## 3-Oxodeoxycholic acid

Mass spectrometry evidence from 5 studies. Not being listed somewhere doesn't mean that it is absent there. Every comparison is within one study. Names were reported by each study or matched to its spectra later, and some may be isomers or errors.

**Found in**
• feces (Homo sapiens): 2 studies
• blood serum (Homo sapiens): 2 studies
• urine (Homo sapiens): 1 study

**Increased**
• feces of healthy adult humans; centenarians vs elderly (85-89 years): 1.5x (n=108)

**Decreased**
• human feces; colorectal cancer vs healthy controls: 3.3x (n=30)